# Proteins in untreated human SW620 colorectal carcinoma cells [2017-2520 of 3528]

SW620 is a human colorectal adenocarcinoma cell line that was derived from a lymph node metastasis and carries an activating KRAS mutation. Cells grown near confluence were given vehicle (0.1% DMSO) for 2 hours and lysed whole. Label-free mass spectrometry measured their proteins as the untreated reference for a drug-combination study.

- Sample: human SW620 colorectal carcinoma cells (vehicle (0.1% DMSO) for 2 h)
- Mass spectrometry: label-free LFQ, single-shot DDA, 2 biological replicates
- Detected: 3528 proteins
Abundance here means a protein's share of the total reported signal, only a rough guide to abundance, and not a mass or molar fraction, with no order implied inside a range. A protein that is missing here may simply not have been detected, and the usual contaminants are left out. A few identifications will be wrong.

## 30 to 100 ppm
- AGFG1 Arf-GAP domain and FG repeat-containing protein 1
- AK4 Adenylate kinase 4, mitochondrial
- ATAD1 Outer mitochondrial transmembrane helix translocase
- ATG3 Ubiquitin-like-conjugating enzyme ATG3
- ATXN2 Ataxin-2
- BRAT1 Integrator complex assembly factor BRAT1
- C9orf78 Splicing factor C9orf78
- CDK2 Cyclin-dependent kinase 2
- CHAMP1 Chromosome alignment-maintaining phosphoprotein 1
- DCTD Deoxycytidylate deaminase
- DDX50 ATP-dependent RNA helicase DDX50
- EXOSC5 Exosome complex component RRP46
- FKBP2 Peptidyl-prolyl cis-trans isomerase FKBP2
- GFUS GDP-L-fucose synthase
- GLA Alpha-galactosidase A
- GNAI1 Guanine nucleotide-binding protein G(i) subunit alpha-1
- GNL1 Guanine nucleotide-binding protein-like 1
- HELLS Lymphoid-specific helicase
- HIBADH 3-hydroxyisobutyrate dehydrogenase, mitochondrial
- KCTD14 BTB/POZ domain-containing protein KCTD14
- KDM2A Lysine-specific demethylase 2A
- LAMP2 Lysosome-associated membrane glycoprotein 2
- LANCL2 LanC-like protein 2
- ME1 NADP-dependent malic enzyme
- MRPL48 Large ribosomal subunit protein mL48
- NDUFA12 NADH dehydrogenase [ubiquinone] 1 alpha subcomplex subunit 12
- NLE1 Notchless protein homolog 1
- NT5C2 Cytosolic purine 5'-nucleotidase
- PARN Poly(A)-specific ribonuclease PARN
- PCYOX1 Prenylcysteine oxidase 1
- PRIM2 DNA primase large subunit
- PRPSAP2 Phosphoribosyl pyrophosphate synthase-associated protein 2
- RSL24D1 Probable ribosome biogenesis protein RLP24
- SLC25A24 Mitochondrial adenyl nucleotide antiporter SLC25A24
- SNAP23 Synaptosomal-associated protein 23
- SREK1 Splicing regulatory glutamine/lysine-rich protein 1
- TTC27 Tetratricopeptide repeat protein 27
- UBA5 Ubiquitin-like modifier-activating enzyme 5

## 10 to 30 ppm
- AACS Acetoacetyl-CoA synthetase
- ABCF3 ATP-binding cassette sub-family F member 3
- ABHD11 sn-1-specific diacylglycerol lipase ABHD11
- ABR Active breakpoint cluster region-related protein
- ACAD8 Isobutyryl-CoA dehydrogenase, mitochondrial
- ACSS2 Acetyl-coenzyme A synthetase, cytoplasmic
- ADA Adenosine deaminase
- ADAM10 Disintegrin and metalloproteinase domain-containing protein 10
- ADD3 Gamma-adducin
- ADGRE5 Adhesion G protein-coupled receptor E5
- ADPRS ADP-ribosylhydrolase ARH3
- AGO2 Protein argonaute-2
- AKAP8L A-kinase anchor protein 8-like
- AMPD2 AMP deaminase 2
- ANK3 Ankyrin-3
- AP1S1 AP-1 complex subunit sigma-1A
- AP2A2 AP-2 complex subunit alpha-2
- AQR RNA helicase aquarius
- ARFIP2 Arfaptin-2
- ARHGEF1 Rho guanine nucleotide exchange factor 1
- ARHGEF16 Rho guanine nucleotide exchange factor 16
- ARID2 AT-rich interactive domain-containing protein 2
- ARIH1 E3 ubiquitin-protein ligase ARIH1
- ARL1 ADP-ribosylation factor-like protein 1
- ARL3 ADP-ribosylation factor-like protein 3
- ARL6IP4 ADP-ribosylation factor-like protein 6-interacting protein 4
- ARMC6 Armadillo repeat-containing protein 6
- ARMT1 Damage-control phosphatase ARMT1
- ARPP19 cAMP-regulated phosphoprotein 19
- ASCC3 Activating signal cointegrator 1 complex subunit 3
- ASH2L Set1/Ash2 histone methyltransferase complex subunit ASH2
- ATP5MK ATP synthase F(0) complex subunit k, mitochondrial
- ATP6V0D1 V-type proton ATPase subunit d 1
- ATP6V1F V-type proton ATPase subunit F
- ATP6V1H V-type proton ATPase subunit H
- BAG5 BAG family molecular chaperone regulator 5
- BCAT2 Branched-chain-amino-acid aminotransferase, mitochondrial
- BOD1L1 Biorientation of chromosomes in cell division protein 1-like 1
- BROX BRO1 domain-containing protein BROX
- BTF3L4 Transcription factor BTF3 homolog 4
- C12orf57 Protein C10
- C8orf82 UPF0598 protein C8orf82
- CASK Peripheral plasma membrane protein CASK
- CASP2 Caspase-2
- CAVIN1 Caveolae-associated protein 1
- CCDC12 Coiled-coil domain-containing protein 12
- CCDC25 Coiled-coil domain-containing protein 25
- CCDC50 Coiled-coil domain-containing protein 50
- CDC123 Translation initiation factor eIF2 assembly protein
- CDC42BPB Serine/threonine-protein kinase MRCK beta
- CDC73 Parafibromin
- CDK5 Cyclin-dependent kinase 5
- CDK5RAP3 CDK5 regulatory subunit-associated protein 3
- CDK9 Cyclin-dependent kinase 9
- CDKN2AIP CDKN2A-interacting protein
- CENPF Centromere protein F
- CHD1 Chromodomain-helicase-DNA-binding protein 1
- CHEK1 Serine/threonine-protein kinase Chk1
- CHLSN Protein cholesin
- CHMP2B Charged multivesicular body protein 2b
- CHMP4A Charged multivesicular body protein 4a
- CHRAC1 Chromatin accessibility complex protein 1
- CIAO2B Cytosolic iron-sulfur assembly component 2B
- CLIP1 CAP-Gly domain-containing linker protein 1
- CMBL Carboxymethylenebutenolidase homolog
- CMTR1 Cap-specific mRNA (nucleoside-2'-O-)-methyltransferase 1
- CNOT9 CCR4-NOT transcription complex subunit 9
- COLGALT1 Procollagen galactosyltransferase 1
- COMMD9 COMM domain-containing protein 9
- COQ9 Ubiquinone biosynthesis protein COQ9, mitochondrial
- CPOX Oxygen-dependent coproporphyrinogen-III oxidase, mitochondrial
- CPSF4 Cleavage and polyadenylation specificity factor subunit 4
- CRELD2 Protein disulfide isomerase CRELD2
- CSNK1A1 Casein kinase I isoform alpha
- CST3 Cystatin-C
- CTR9 RNA polymerase-associated protein CTR9 homolog
- CUL2 Cullin-2
- CUL5 Cullin-5
- CWC27 Spliceosome-associated protein CWC27 homolog
- CWF19L1 CWF19-like protein 1
- CXorf38 Uncharacterized protein CXorf38
- DARS2 Aspartate--tRNA ligase, mitochondrial
- DBR1 Lariat debranching enzyme
- DCK Deoxycytidine kinase
- DCP1A mRNA-decapping enzyme 1A
- DCTN4 Dynactin subunit 4
- DCUN1D1 DCN1-like protein 1
- DDI2 Protein DDI1 homolog 2
- DDX28 Probable ATP-dependent RNA helicase DDX28
- DDX41 Probable ATP-dependent RNA helicase DDX41
- DERA Deoxyribose-phosphate aldolase
- DHODH Dihydroorotate dehydrogenase (quinone), mitochondrial
- DHX16 Pre-mRNA-splicing factor ATP-dependent RNA helicase DHX16
- DHX29 ATP-dependent RNA helicase DHX29
- DIMT1 Dimethyladenosine transferase
- DNAAF10 Dynein axonemal assembly factor 10
- DNAJC19 Mitochondrial import inner membrane translocase subunit TIM14
- DNAJC3 DnaJ homolog subfamily C member 3
- DOCK7 Dedicator of cytokinesis protein 7
- DOHH Deoxyhypusine hydroxylase
- DPP9 Dipeptidyl peptidase 9
- DPY30 Protein dpy-30 homolog
- DUS2 tRNA-dihydrouridine(20) synthase [NAD(P)+]-like
- DUS3L tRNA-dihydrouridine(47) synthase [NAD(P)(+)]-like
- DUSP12 Dual specificity protein phosphatase 12
- DYNLT3 Dynein light chain Tctex-type 3
- ECSIT Evolutionarily conserved signaling intermediate in Toll pathway, mitochondrial
- EDC3 Enhancer of mRNA-decapping protein 3
- EED Polycomb protein EED
- EIF1AD Probable RNA-binding protein EIF1AD
- EIF2B3 Translation initiation factor eIF2B subunit gamma
- EIF2B5 Translation initiation factor eIF2B subunit epsilon
- EMC8 ER membrane protein complex subunit 8
- ENOPH1 Enolase-phosphatase E1
- EPS15L1 Epidermal growth factor receptor substrate 15-like 1
- EPS8L2 Epidermal growth factor receptor kinase substrate 8-like protein 2
- ERAL1 GTPase Era, mitochondrial
- ERCC6L DNA excision repair protein ERCC-6-like
- ERI1 3'-5' exoribonuclease 1
- ERLIN2 Erlin-2
- ESRP1 Epithelial splicing regulatory protein 1
- ETHE1 Persulfide dioxygenase ETHE1, mitochondrial
- EXOC1 Exocyst complex component 1
- EXOC4 Exocyst complex component 4
- EXOC7 Exocyst complex component 7
- EXOSC1 Exosome complex component CSL4
- EXOSC8 Exosome complex component RRP43
- EZH2 Histone-lysine N-methyltransferase EZH2
- FAF2 FAS-associated factor 2
- FAM162A Protein FAM162A
- FASTKD5 FAST kinase domain-containing protein 5, mitochondrial
- FBXO2 F-box only protein 2
- FDXR NADPH:adrenodoxin oxidoreductase, mitochondrial
- FERMT1 Fermitin family homolog 1
- FIS1 Mitochondrial fission 1 protein
- FKBP11 Peptidyl-prolyl cis-trans isomerase FKBP11
- FLOT1 Flotillin-1
- FOLR1 Folate receptor alpha
- FRG1 Protein FRG1
- FTO Alpha-ketoglutarate-dependent dioxygenase FTO
- GADD45GIP1 Large ribosomal subunit protein mL64
- GALK1 Galactokinase
- GBF1 Golgi-specific brefeldin A-resistance guanine nucleotide exchange factor 1
- GCLM Glutamate--cysteine ligase regulatory subunit
- GET4 Golgi to ER traffic protein 4 homolog
- GIPC1 PDZ domain-containing protein GIPC1
- GLB1 Beta-galactosidase
- GMPPB Mannose-1-phosphate guanylyltransferase catalytic subunit beta
- GMPR2 GMP reductase 2
- GNA13 Guanine nucleotide-binding protein subunit alpha-13
- GNG4 Guanine nucleotide-binding protein G(I)/G(S)/G(O) subunit gamma-4
- GNS N-acetylglucosamine-6-sulfatase
- GOLGA2 Golgin subfamily A member 2
- GOLGB1 Golgin subfamily B member 1
- GOLPH3 Golgi phosphoprotein 3
- GOPC Golgi-associated PDZ and coiled-coil motif-containing protein
- GPHN Gephyrin
- GPX2 Glutathione peroxidase 2
- GRK2 Beta-adrenergic receptor kinase 1
- GTF2B Transcription initiation factor IIB
- GTF3C1 General transcription factor 3C polypeptide 1
- H1-10 Histone H1.10
- HDDC2 5'-deoxynucleotidase HDDC2
- HDHD5 Haloacid dehalogenase-like hydrolase domain-containing 5
- HEATR3 HEAT repeat-containing protein 3
- HERC4 Probable E3 ubiquitin-protein ligase HERC4
- HIBCH 3-hydroxyisobutyryl-CoA hydrolase, mitochondrial
- HIP1 Huntingtin-interacting protein 1
- HM13 Signal peptide peptidase
- HMOX2 Heme oxygenase 2
- HSPA2 Heat shock-related 70 kDa protein 2
- IDH3G Isocitrate dehydrogenase [NAD] subunit gamma, mitochondrial
- IMP3 U3 small nucleolar ribonucleoprotein protein IMP3
- ITCH E3 ubiquitin-protein ligase Itchy homolog
- ITPR2 Inositol 1,4,5-trisphosphate-gated calcium channel ITPR2
- IWS1 Protein IWS1 homolog
- JMJD6 Bifunctional arginine demethylase and lysyl-hydroxylase JMJD6
- KAT7 Histone acetyltransferase KAT7
- KDM3B Lysine-specific demethylase 3B
- KEAP1 Kelch-like ECH-associated protein 1
- KIF2C Kinesin-like protein KIF2C
- KIFC1 Kinesin-like protein KIFC1
- KPNA6 Importin subunit alpha-7
- KRR1 KRR1 small subunit processome component homolog
- L1RE1 LINE-1 retrotransposable element ORF1 protein
- LAMTOR3 Ragulator complex protein LAMTOR3
- LAMTOR5 Ragulator complex protein LAMTOR5
- LARP4B La-related protein 4B
- LARS2 Leucine--tRNA ligase, mitochondrial
- LRRC40 Leucine-rich repeat-containing protein 40
- LSG1 Large subunit GTPase 1 homolog
- LSM14B Protein LSM14 homolog B
- LTV1 Protein LTV1 homolog
- MAP2K3 Dual specificity mitogen-activated protein kinase kinase 3
- MAPK14 Mitogen-activated protein kinase 14
- MCAT Malonyl-CoA-acyl carrier protein transacylase, mitochondrial
- MDN1 Midasin
- MED12 Mediator of RNA polymerase II transcription subunit 12
- MEPCE 7SK snRNA methylphosphate capping enzyme
- METTL3 N(6)-adenosine-methyltransferase catalytic subunit METTL3
- MGME1 Mitochondrial genome maintenance exonuclease 1
- MGST3 Glutathione S-transferase 3, mitochondrial
- MICOS13 MICOS complex subunit MIC13
- MIPEP Mitochondrial intermediate peptidase
- MKI67 Proliferation marker protein Ki-67
- MLEC Malectin
- MLF2 Myeloid leukemia factor 2
- MLKL Mixed lineage kinase domain-like protein
- MMS19 MMS19 nucleotide excision repair protein homolog
- MMUT Methylmalonyl-CoA mutase, mitochondrial
- MOV10 Helicase MOV-10
- MPG DNA-3-methyladenine glycosylase
- MPI Mannose-6-phosphate isomerase
- MPRIP Myosin phosphatase Rho-interacting protein
- MRE11 Double-strand break repair protein MRE11
- MRFAP1 MORF4 family-associated protein 1
- MRPL17 Large ribosomal subunit protein bL17m
- MRPL19 Large ribosomal subunit protein bL19m
- MRPL2 Large ribosomal subunit protein uL2m
- MRPL24 Large ribosomal subunit protein uL24m
- MRPL27 Large ribosomal subunit protein bL27m
- MRPL28 Large ribosomal subunit protein bL28m
- MRPL40 Large ribosomal subunit protein mL40
- MRPL41 Large ribosomal subunit protein mL41
- MRPL44 Large ribosomal subunit protein mL44
- MRPL47 Large ribosomal subunit protein uL29m
- MRPL58 Large ribosomal subunit protein mL62
- MRPS15 Small ribosomal subunit protein uS15m
- MRPS17 Small ribosomal subunit protein uS17m
- MRPS25 Small ribosomal subunit protein mS25
- MRPS26 Small ribosomal subunit protein mS26
- MRPS31 Small ribosomal subunit protein mS31
- MRPS6 Small ribosomal subunit protein bS6m
- MRRF Ribosome-recycling factor, mitochondrial
- MSRA Mitochondrial peptide methionine sulfoxide reductase
- MTA1 Metastasis-associated protein MTA1
- MTDH Protein LYRIC
- MTPAP Poly(A) RNA polymerase, mitochondrial
- MTX1 Metaxin-1
- MTX2 Metaxin-2
- MXRA7 Matrix-remodeling-associated protein 7
- NAA25 N-alpha-acetyltransferase 25, NatB auxiliary subunit
- NACC1 Nucleus accumbens-associated protein 1
- NAXD ATP-dependent (S)-NAD(P)H-hydrate dehydratase
- NCBP3 Nuclear cap-binding protein subunit 3
- NCDN Neurochondrin
- NDUFA5 NADH dehydrogenase [ubiquinone] 1 alpha subcomplex subunit 5
- NDUFAF2 NADH dehydrogenase [ubiquinone] 1 alpha subcomplex assembly factor 2
- NDUFB4 NADH dehydrogenase [ubiquinone] 1 beta subcomplex subunit 4
- NDUFS8 NADH dehydrogenase [ubiquinone] iron-sulfur protein 8, mitochondrial
- NELFA Negative elongation factor A
- NFKB1 Nuclear factor NF-kappa-B p105 subunit
- NFS1 Cysteine desulfurase
- NKAP NF-kappa-B-activating protein
- NKD1 Protein naked cuticle homolog 1
- NOC3L Nucleolar complex protein 3 homolog
- NOL3 Nucleolar protein 3
- NOL7 U3 small nucleolar RNA-associated protein NOL7
- NOP14 Nucleolar protein 14
- NPEPL1 Probable aminopeptidase NPEPL1
- NTPCR Cancer-related nucleoside-triphosphatase
- NUBP1 Cytosolic Fe-S cluster assembly factor NUBP1
- NUCB1 Nucleobindin-1
- NUDT15 Nucleotide triphosphate diphosphatase NUDT15
- NUDT19 Acyl-coenzyme A diphosphatase NUDT19
- NUDT9 ADP-ribose pyrophosphatase, mitochondrial
- NUP43 Nucleoporin Nup43
- OGA Protein O-GlcNAcase
- OSBPL3 Oxysterol-binding protein-related protein 3
- OSGEP tRNA N6-adenosine threonylcarbamoyltransferase
- OXR1 Oxidation resistance protein 1
- OXSM 3-oxoacyl-[acyl-carrier-protein] synthase, mitochondrial
- PAIP2 Polyadenylate-binding protein-interacting protein 2
- PALS2 Protein PALS2
- PANK4 4'-phosphopantetheine phosphatase
- PARG Poly(ADP-ribose) glycohydrolase
- PATL1 Protein PAT1 homolog 1
- PBRM1 Protein polybromo-1
- PC Pyruvate carboxylase, mitochondrial
- PCBD1 Pterin-4-alpha-carbinolamine dehydratase
- PDCD2L Programmed cell death protein 2-like
- PDCL3 Phosducin-like protein 3
- PDPR Pyruvate dehydrogenase phosphatase regulatory subunit, mitochondrial
- PDS5B Sister chromatid cohesion protein PDS5 homolog B
- PEG10 Retrotransposon-derived protein PEG10
- PELO Protein pelota homolog
- PEX19 Peroxisomal biogenesis factor 19
- PICALM Phosphatidylinositol-binding clathrin assembly protein
- PML Protein PML
- PNO1 RNA-binding protein PNO1
- POLR1G DNA-directed RNA polymerase I subunit RPA34
- POLR2E DNA-directed RNA polymerases I, II, and III subunit RPABC1
- POLR2G DNA-directed RNA polymerase II subunit RPB7
- POLR2I DNA-directed RNA polymerase II subunit RPB9
- POLRMT DNA-directed RNA polymerase, mitochondrial
- POMP Proteasome maturation protein
- PPAN Suppressor of SWI4 1 homolog
- PPFIA1 Liprin-alpha-1
- PPIG Peptidyl-prolyl cis-trans isomerase G
- PPP2R1B Serine/threonine-protein phosphatase 2A 65 kDa regulatory subunit A beta isoform
- PPP2R5E Serine/threonine-protein phosphatase 2A 56 kDa regulatory subunit epsilon isoform
- PPP3CA Protein phosphatase 3 catalytic subunit alpha
- PPP3R1 Calcineurin subunit B type 1
- PPP4C Serine/threonine-protein phosphatase 4 catalytic subunit
- PPP4R3A Serine/threonine-protein phosphatase 4 regulatory subunit 3A
- PPWD1 Peptidylprolyl isomerase domain and WD repeat-containing protein 1
- PRCC Proline-rich protein PRCC
- PRKAA1 5'-AMP-activated protein kinase catalytic subunit alpha-1
- PRKACA cAMP-dependent protein kinase catalytic subunit alpha
- PRKCI Protein kinase C iota type
- PSME4 Proteasome activator complex subunit 4
- PTER N-acetyltaurine hydrolase
- PTGES2 Prostaglandin E synthase 2
- PTGR2 Prostaglandin reductase 2
- PTPN1 Tyrosine-protein phosphatase non-receptor type 1
- PTPN23 Tyrosine-protein phosphatase non-receptor type 23
- PXN Paxillin
- PYCR3 Pyrroline-5-carboxylate reductase 3
- RAB10 Ras-related protein Rab-10
- RAB18 Ras-related protein Rab-18
- RAB20 Ras-related protein Rab-20
- RAB3GAP2 Rab3 GTPase-activating protein non-catalytic subunit
- RAMAC RNA guanine-N7 methyltransferase activating subunit
- RANBP10 Ran-binding protein 10
- RB1 Retinoblastoma-associated protein
- RBM15 RNA-binding protein 15
- RCL1 RNA 3'-terminal phosphate cyclase-like protein
- RDH11 Retinol dehydrogenase 11
- RER1 Protein RER1
- RNASEH2C Ribonuclease H2 subunit C
- RNF113A E3 ubiquitin-protein ligase RNF113A
- RNF114 E3 ubiquitin-protein ligase RNF114
- RNF181 E3 ubiquitin-protein ligase RNF181
- RNF2 E3 ubiquitin-protein ligase RING2
- RNF214 RING finger protein 214
- RPF1 Ribosome production factor 1
- RPRD2 Regulation of nuclear pre-mRNA domain-containing protein 2
- RPUSD2 Pseudouridylate synthase RPUSD2
- RRAS2 Ras-related protein R-Ras2
- RRP15 RRP15-like protein
- RRP8 Ribosomal RNA-processing protein 8
- RSF1 Remodeling and spacing factor 1
- RSRC2 Arginine/serine-rich coiled-coil protein 2
- RSU1 Ras suppressor protein 1
- RUNX1 Runt-related transcription factor 1
- S100P Protein S100-P
- SAAL1 Protein SAAL1
- SAMM50 Sorting and assembly machinery component 50 homolog
- SARG Specifically androgen-regulated gene protein
- SCAF8 SR-related and CTD-associated factor 8
- SCAMP2 Secretory carrier-associated membrane protein 2
- SCRIB Protein scribble homolog
- SCYL1 N-terminal kinase-like protein
- SDAD1 Protein SDA1 homolog
- SEC24A Protein transport protein Sec24A
- SEC61A1 Protein transport protein Sec61 subunit alpha isoform 1
- SENP3 Sentrin-specific protease 3
- SEPTIN6 Septin-6
- SEPTIN8 Septin-8
- SETD3 Actin-histidine N-methyltransferase
- SH3BGRL2 SH3 domain-binding glutamic acid-rich-like protein 2
- SH3KBP1 SH3 domain-containing kinase-binding protein 1
- SIN3A Paired amphipathic helix protein Sin3a
- SKIC3 Superkiller complex protein 3
- SLC12A7 Solute carrier family 12 member 7
- SLC38A2 Sodium-coupled neutral amino acid symporter 2
- SLC38A5 Sodium-coupled neutral amino acid transporter 5
- SLC39A14 Metal cation symporter ZIP14
- SMARCAD1 SWI/SNF-related matrix-associated actin-dependent regulator of chromatin subfamily A containing DEAD/H box 1
- SMN1 Survival motor neuron protein
- SMTN Smoothelin
- SNTB1 Beta-1-syntrophin
- SNX9 Sorting nexin-9
- SP1 Transcription factor Sp1
- SPAG7 Sperm-associated antigen 7
- SPATS2L SPATS2-like protein
- SPC24 Kinetochore protein Spc24
- SPCS3 Signal peptidase complex subunit 3
- SRA1 Steroid receptor RNA activator 1
- SRPRB Signal recognition particle receptor subunit beta
- STAM Signal transducing adapter molecule 1
- STK4 Serine/threonine-protein kinase 4
- STRBP Spermatid perinuclear RNA-binding protein
- STRN Striatin
- STRN4 Striatin-4
- STUB1 E3 ubiquitin-protein ligase CHIP
- STX7 Syntaxin-7
- STXBP3 Syntaxin-binding protein 3
- SUPT4H1 Transcription elongation factor SPT4
- SUPV3L1 ATP-dependent RNA helicase SUPV3L1, mitochondrial
- SURF4 Surfeit locus protein 4
- SWAP70 Switch-associated protein 70
- SYMPK Symplekin
- SYNE2 Nesprin-2
- TACC3 Transforming acidic coiled-coil-containing protein 3
- TAF10 Transcription initiation factor TFIID subunit 10
- TCAF1 TRPM8 channel-associated factor 1
- TECR Very-long-chain enoyl-CoA reductase
- TERF2 Telomeric repeat-binding factor 2
- TFIP11 Tuftelin-interacting protein 11
- THAP11 THAP domain-containing protein 11
- THOC1 THO complex subunit 1
- THOC5 THO complex subunit 5
- THOC6 THO complex subunit 6
- TIMM10 Mitochondrial import inner membrane translocase subunit Tim10
- TLE3 Transducin-like enhancer protein 3
- TMEM33 Transmembrane protein 33
- TNPO2 Transportin-2
- TOE1 Target of EGR1 protein 1
- TOLLIP Toll-interacting protein
- TOM1 Target of Myb1 membrane trafficking protein
- TP53I3 Quinone oxidoreductase PIG3
- TPD52L1 Tumor protein D53
- TPP1 Tripeptidyl-peptidase 1
- TPX2 Targeting protein for Xklp2
- TRIM24 Transcription intermediary factor 1-alpha
- TRMT1L tRNA (guanine(27)-N(2))-dimethyltransferase
- TRNT1 CCA tRNA nucleotidyltransferase 1, mitochondrial
- TRUB1 Pseudouridylate synthase TRUB1
- TUBB6 Tubulin beta-6 chain
- TUBGCP2 Gamma-tubulin complex component 2
- TUBGCP3 Gamma-tubulin complex component 3
- TXNDC9 Thioredoxin domain-containing protein 9
- UBE2S Ubiquitin-conjugating enzyme E2 S
- UBE4A Ubiquitin conjugation factor E4 A
- UBFD1 Ubiquitin domain-containing protein UBFD1
- UBQLN4 Ubiquilin-4
- UBR5 E3 ubiquitin-protein ligase UBR5
- UBR7 Putative E3 ubiquitin-protein ligase UBR7
- UBXN7 UBX domain-containing protein 7
- UFL1 E3 UFM1-protein ligase 1
- UNC119B Protein unc-119 homolog B
- USP15 Ubiquitin carboxyl-terminal hydrolase 15
- USP22 Ubiquitin carboxyl-terminal hydrolase 22
- USP24 Ubiquitin carboxyl-terminal hydrolase 24
- USP3 Ubiquitin carboxyl-terminal hydrolase 3
- USP47 Ubiquitin carboxyl-terminal hydrolase 47
- UTP20 Small subunit processome component 20 homolog
- UTP3 Something about silencing protein 10
- UTP6 U3 small nucleolar RNA-associated protein 6 homolog
- VPS26B Vacuolar protein sorting-associated protein 26B
- VPS33A Vacuolar protein sorting-associated protein 33A
- VPS4B Vacuolar protein sorting-associated protein 4B
- WAPL Wings apart-like protein homolog
- WASHC2A/WASHC2C WASH complex subunit 2A
- WDR44 WD repeat-containing protein 44
- WDR82 WD repeat-containing protein 82
- WRAP53 Telomerase Cajal body protein 1
- WRNIP1 ATPase WRNIP1
- XAB2 Pre-mRNA-splicing factor SYF1
- XRCC1 DNA repair protein XRCC1
- YBX2 Y-box-binding protein 2
- YJU2 Splicing factor YJU2
- YTHDC1 YTH domain-containing protein 1
- YTHDF1 YTH domain-containing family protein 1
- YY1 Transcriptional repressor protein YY1
- ZC3H18 Zinc finger CCCH domain-containing protein 18
- ZC3HC1 Zinc finger C3HC-type protein 1
- ZCCHC8 Zinc finger CCHC domain-containing protein 8
- ZCRB1 Zinc finger CCHC-type and RNA-binding motif-containing protein 1
- ZMPSTE24 CAAX prenyl protease 1 homolog
- ZMYM3 Zinc finger MYM-type protein 3
- ZNF428 Zinc finger protein 428
- ZNF593 Zinc finger protein 593
- ZNF622 Cytoplasmic 60S subunit biogenesis factor ZNF622
- ZRANB2 Zinc finger Ran-binding domain-containing protein 2